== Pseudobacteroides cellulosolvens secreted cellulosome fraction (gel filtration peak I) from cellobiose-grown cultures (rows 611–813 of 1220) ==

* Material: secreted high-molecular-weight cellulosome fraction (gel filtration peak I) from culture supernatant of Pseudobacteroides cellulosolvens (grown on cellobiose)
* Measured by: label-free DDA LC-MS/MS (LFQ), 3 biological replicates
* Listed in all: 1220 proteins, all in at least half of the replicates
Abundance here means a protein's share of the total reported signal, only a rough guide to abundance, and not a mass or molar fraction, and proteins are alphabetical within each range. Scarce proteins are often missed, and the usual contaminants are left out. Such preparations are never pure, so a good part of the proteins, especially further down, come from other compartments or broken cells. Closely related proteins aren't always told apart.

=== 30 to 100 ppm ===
* argH – Argininosuccinate lyase
* aroC – Chorismate synthase
* aroE – Shikimate dehydrogenase (NADP(+))
* Bccel_0020 – Lecithin:cholesterol acyltransferase
* Bccel_0121 – NADPH-dependent FMN reductase
* Bccel_0158 – Anti-sigma-W factor RsiW
* Bccel_0177 – Phosphoesterase RecJ domain protein
* Bccel_0187 – Uncharacterized protein
* Bccel_0188 – Peptidase M16 domain protein
* Bccel_0189 – Peptidase M16 domain protein
* Bccel_0333 – Uncharacterized protein
* Bccel_0419 – Copper amine oxidase-like domain-containing protein
* Bccel_0552 – 4-hydroxybenzoyl-CoA thioesterase
* Bccel_0633 – Orotate phosphoribosyltransferase
* Bccel_0659 – (FeFe)-hydrogenase maturation HydE, radical SAM
* Bccel_0660 – Aspartate ammonia-lyase
* Bccel_0722 – Lipolytic protein G-D-S-L family
* Bccel_0723 – Glycoside hydrolase family 5
* Bccel_0839 – Dockerin type 1 protein
* Bccel_0849 – S-layer domain-containing protein
* Bccel_0978 – Transposase IS605 OrfB
* Bccel_0993 – Two component transcriptional regulator, AraC family
* Bccel_1027 – Cellulosome anchoring protein cohesin region
* Bccel_1037 – Two component transcriptional regulator, XRE family
* Bccel_1108 – Endo-1,4-beta-xylanase
* Bccel_1111 – Beta-lactamase domain protein
* Bccel_1203 – Uncharacterized protein
* Bccel_1262 – Lipolytic protein G-D-S-L family
* Bccel_1275 – WD40-like beta Propeller containing protein
* Bccel_1288 – Copper amine oxidase-like domain-containing protein
* Bccel_1320 – Formate acetyltransferase
* Bccel_1326 – Homocysteine biosynthesis enzyme sulfur-incorporation domain-containing protein
* Bccel_1427 – Thermitase
* Bccel_1439 – Glycoside hydrolase family 20 domain protein
* Bccel_1471 – Transcriptional regulator, RpiR family
* Bccel_1519 – PBS lyase HEAT domain protein repeat-containing protein
* Bccel_1532 – ATPase associated with various cellular activities AAA_3
* Bccel_1660 – Metallophosphoesterase
* Bccel_1691 – 7-cyano-7-deazaguanine synthase
* Bccel_1712 – Xylan 1,4-beta-xylosidase
* Bccel_1715 – Dihydroorotate dehydrogenase, electron transfer subunit, iron-sulfur cluster binding domain-containing protein
* Bccel_1795 – Carbonic anhydrase
* Bccel_1798 – Dockerin domain-containing protein
* Bccel_1865 – dTDP-glucose 4,6-dehydratase
* Bccel_1866 – Nucleotide sugar dehydrogenase
* Bccel_1890 – RNA methylase, NOL1/NOP2/sun family
* Bccel_1892 – Transcriptional regulator, GntR family with FCD sensor domain containing protein
* Bccel_1915 – Dockerin domain-containing protein
* Bccel_1928 – S-layer domain-containing protein
* Bccel_1938 – Aluminum resistance family protein
* Bccel_1965 – Peptidase M24
* Bccel_2004 – DUF4380 domain-containing protein
* Bccel_2012 – MurNAc-LAA domain-containing protein
* Bccel_2014 – SEC-C motif domain protein
* Bccel_2055 – YicC-like domain-containing protein
* Bccel_2083 – Pentapeptide repeat protein
* Bccel_2141 – Ferritin
* Bccel_2218 – Polysaccharide deacetylase
* Bccel_2231 – O-succinylbenzoate--CoA ligase
* Bccel_2263 – Transcriptional regulator, AsnC family
* Bccel_2341 – Uncharacterized protein
* Bccel_2355 – Cell shape determining protein, MreB/Mrl family
* Bccel_2409 – Putative glycosyl hydrolase domain DUF4015
* Bccel_2430 – PSP1 domain protein
* Bccel_2491 – Mannan endo-1,4-beta-mannosidase
* Bccel_2495 – NADP-dependent oxidoreductase domain containing protein
* Bccel_2499 – Arginine decarboxylase
* Bccel_2546 – 2-hydroxyglutaryl-CoA dehydratase D-component
* Bccel_2552 – BAAT/Acyl-CoA thioester hydrolase
* Bccel_2590 – Peptidylprolyl isomerase
* Bccel_2621 – Transcriptional regulator, CdaR
* Bccel_2667 – DUF4330 domain-containing protein
* Bccel_2704 – Copper amine oxidase-like domain-containing protein
* Bccel_2729 – Peptidase M23
* Bccel_2741 – Copper amine oxidase-like domain-containing protein
* Bccel_2748 – Prephenate dehydrogenase
* Bccel_2767 – Uncharacterized protein
* Bccel_2879 – Transcriptional regulator, XRE family
* Bccel_3003 – Cysteine desulfurase family protein
* Bccel_3076 – Beta-xylanase
* Bccel_3093 – Beta-xylanase
* Bccel_3097 – Alpha-N-arabinofuranosidase
* Bccel_3170 – Extracellular solute-binding protein family 1
* Bccel_3191 – Thermitase
* Bccel_3226 – Glycosyl hydrolase family 98 putative carbohydrate binding module
* Bccel_3314 – Uncharacterized protein
* Bccel_3392 – Putative serine protein kinase, PrkA
* Bccel_3411 – Single-strand binding protein/Primosomal replication protein n
* Bccel_3466 – Integrase family protein
* Bccel_3476 – Uncharacterized protein
* Bccel_3478 – Uncharacterized protein
* Bccel_3481 – Type IV pilus assembly protein PilM
* Bccel_3490 – Glutamate synthase (Ferredoxin)
* Bccel_3511 – Histidine triad (HIT) protein
* Bccel_3525 – Damage-control phosphatase ARMT1-like metal-binding domain-containing protein
* Bccel_3536 – Glycerol-1-phosphate dehydrogenase (NAD(P)(+))
* Bccel_3555 – Phosphoribosylaminoimidazolecarboxamide formyltransferase
* Bccel_3559 – Copper amine oxidase-like domain-containing protein
* Bccel_3675 – UPF0210 protein Bccel_3675
* Bccel_3687 – PBP domain containing protein
* Bccel_3691 – 4Fe-4S ferredoxin, iron-sulpur binding domain-containing protein
* Bccel_3745 – Phosphotransferase system, phosphocarrier protein HPr
* Bccel_3751 – Peroxiredoxin
* Bccel_3758 – Uncharacterized protein
* Bccel_3792 – UDP-N-acetylglucosamine 2-epimerase
* Bccel_3848 – Amine oxidase
* Bccel_3875 – LiaI-LiaF-like transmembrane region domain-containing protein
* Bccel_4008 – Prolow-density lipoprotein receptor-related protein 1-like beta-propeller domain-containing protein
* Bccel_4037 – ATP phosphoribosyltransferase
* Bccel_4045 – ABC transporter related protein
* Bccel_4061 – Uncharacterized protein
* Bccel_4135 – RHS repeat-associated core domain containing protein-containing protein
* Bccel_4138 – Peptidase C39-like domain-containing protein
* Bccel_4166 – Coagulation factor 5/8 type domain protein
* Bccel_4176 – Peptidase U32
* Bccel_4199 – Lanthionine synthetase C family protein
* Bccel_4200 – Two component transcriptional regulator, LytTR family
* Bccel_4211 – Heme-transporting ATPase
* Bccel_4214 – 4Fe4S-binding SPASM domain containing protein
* Bccel_4369 – PDZ/DHR/GLGF domain protein
* Bccel_4420 – ABC-type uncharacterized transport system
* Bccel_4446 – Extracellular solute-binding protein family 1
* Bccel_4456 – Tetratricopeptide TPR_1 repeat-containing protein
* Bccel_4516 – Glutamyl-tRNA synthetase
* Bccel_4532 – Sigma 54 modulation protein/ribosomal protein S30EA
* Bccel_4553 – Acetolactate synthase, small subunit
* Bccel_4611 – ABC-type transporter, periplasmic subunit
* Bccel_4619 – Uncharacterized protein
* Bccel_4686 – Dockerin domain-containing protein
* Bccel_4766 – DUF1156 domain-containing protein
* Bccel_4824 – NADH peroxidase
* Bccel_4836 – Disaggregatase family-1 protein
* Bccel_4923 – Dockerin domain-containing protein
* Bccel_4927 – Glucose-1-phosphate thymidylyltransferase
* Bccel_4928 – dTDP-4-dehydrorhamnose reductase
* Bccel_4951 – Serine phosphatase
* Bccel_4954 – NADH dehydrogenase (Quinone)
* Bccel_4987 – AAA ATPase central domain protein
* Bccel_4995 – Nicotinate-nucleotide pyrophosphorylase
* Bccel_5008 – Peptidase S8 and S53 subtilisin kexin sedolisin
* Bccel_5031 – S-layer domain-containing protein
* Bccel_5033 – VanW family protein
* Bccel_5048 – Copper amine oxidase-like domain-containing protein
* Bccel_5153 – Endoglucanase H/Glycosyl hydrolase family 26
* Bccel_5172 – Regulator of chromosome condensation RCC1
* Bccel_5239 – DUF4261 domain-containing protein
* Bccel_5285 – Peptidylprolyl isomerase
* Bccel_5320 – Beta-glucosidase
* Bccel_5372 – Dockerin domain-containing protein
* Bccel_5396 – Cellulosome anchoring protein cohesin region
* Bccel_5402 – Thermitase
* Bccel_5437 – Antitoxin SocA-like Panacea domain-containing protein
* Bccel_5500 – Cell shape determining protein, MreB/Mrl family
* Bccel_5537 – Rhodanese-like protein
* Bccel_5623 – PA14 domain protein
* Bccel_5672 – Putative zinc-binding domain containing protein
* Bccel_5724 – Extracellular repeat protein, HAF family
* Bccel_5725 – Esterase
* Bccel_5727 – S-layer domain-containing protein
* Bccel_5744 – Forkhead-associated protein
* Bccel_5746 – Protein serine/threonine phosphatase
* Bccel_5755 – Restriction endonuclease
* Bccel_5862 – Uncharacterized protein
* cinA – Putative competence-damage inducible protein
* clpB – Chaperone protein ClpB
* cysS – Cysteine--tRNA ligase
* der – GTPase Der
* dnaA – Chromosomal replication initiator protein DnaA
* dnaJ – Chaperone protein DnaJ
* fhs – Formate--tetrahydrofolate ligase
* folE – GTP cyclohydrolase 1
* ftsH – ATP-dependent zinc metalloprotease FtsH
* glmM – Phosphoglucosamine mutase
* glmS – Glutamine--fructose-6-phosphate aminotransferase [isomerizing]
* gpmI – 2,3-bisphosphoglycerate-independent phosphoglycerate mutase
* hemL – Glutamate-1-semialdehyde 2,1-aminomutase
* hisD – Histidinol dehydrogenase
* hisF – Imidazole glycerol phosphate synthase subunit HisF
* map – Methionine aminopeptidase
* mnmA – tRNA-specific 2-thiouridylase MnmA
* murE – UDP-N-acetylmuramoyl-L-alanyl-D-glutamate--2,6-diaminopimelate ligase
* murI – Glutamate racemase
* panC – Pantothenate synthetase
* pdxA – 4-hydroxythreonine-4-phosphate dehydrogenase
* prfC – Peptide chain release factor 3
* purE – N5-carboxyaminoimidazole ribonucleotide mutase
* pyrF – Orotidine 5-phosphate decarboxylase
* rex – Redox-sensing transcriptional repressor Rex
* rho – Transcription termination factor Rho
* ribB – 3,4-dihydroxy-2-butanone 4-phosphate synthase
* rplO – 50S ribosomal protein L15
* rpsH – 30S ribosomal protein S8
* rpsK – 30S ribosomal protein S11
* rsmH – Ribosomal RNA small subunit methyltransferase H
* secF – Protein-export membrane protein SecF
* sigA – RNA polymerase sigma factor SigA
* spoVG – Putative septation protein SpoVG
* thyA – Thymidylate synthase
* topA – DNA topoisomerase 1
* trpA – Tryptophan synthase alpha chain
* trpC – Indole-3-glycerol phosphate synthase
* xylA – Xylose isomerase
* ychF – Ribosome-binding ATPase YchF